**CHLRE_12g519350v5 (Prohibitin) in Chlamydomonas reinhardtii**

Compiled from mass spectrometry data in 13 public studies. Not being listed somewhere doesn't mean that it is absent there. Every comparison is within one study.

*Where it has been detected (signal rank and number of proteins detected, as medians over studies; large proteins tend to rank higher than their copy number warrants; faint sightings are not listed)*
* cultured cells | no. 580 of 2600 (11 studies, middle half 440 to 670)

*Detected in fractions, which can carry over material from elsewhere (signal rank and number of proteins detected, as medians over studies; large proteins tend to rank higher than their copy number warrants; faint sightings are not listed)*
* cultured cells, membranes | no. 270 of 1800 (1 study)
* cultured cells, thylakoids | no. 360 of 2200 (1 study)